AMPD2 AMP deaminase, Bos taurus

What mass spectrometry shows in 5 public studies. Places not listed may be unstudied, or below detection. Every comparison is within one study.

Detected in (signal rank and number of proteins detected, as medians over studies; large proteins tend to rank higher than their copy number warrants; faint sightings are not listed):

arcuate nucleus [#780 of 4300 (1 study)]
MDBK cells [#1200 of 3100 (1 study)]
MDBK cells (Bos taurus with Caprine alphaherpesvirus 1) [#1200 of 3100 (1 study)]
anterior pituitary [#1600 of 3800 (1 study)]
testis [#2500 of 4400 (1 study)]
myoblasts [#2700 of 4800 (1 study)]